Title: Proteins of Arabidopsis thaliana seedlings after 4 h of light versus dark-grown seedlings

Arabidopsis thaliana Col-0 seedlings grown for three days in darkness were exposed to continuous white light for 4 hours and compared with seedlings harvested in the dark. Whole seedlings were analysed by label-free mass spectrometry. Four hours marks the very start of de-etiolation, when etioplasts begin converting into chloroplasts.

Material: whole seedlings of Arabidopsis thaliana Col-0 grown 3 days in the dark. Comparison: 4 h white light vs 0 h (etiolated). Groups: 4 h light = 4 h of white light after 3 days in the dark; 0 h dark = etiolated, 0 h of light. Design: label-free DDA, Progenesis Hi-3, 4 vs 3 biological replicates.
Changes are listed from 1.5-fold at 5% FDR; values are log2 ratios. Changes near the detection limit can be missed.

Of 5025 proteins compared, 1 was higher and 1 lower in “4 h light” than in “0 h dark”.

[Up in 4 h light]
- AT1G15820.1; +2.0, 4/4 agree

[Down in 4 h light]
- Cryptochrome-2 (CRY2) [Q96524]; -4.3, 4/4 agree

Cryptochrome-2, a blue-light photoreceptor, drops sharply; it is known to be degraded rapidly once seedlings are exposed to blue light. The other changed protein, AT1G15820, encodes the light-harvesting antenna protein LHCB6 (CP24) of photosystem II.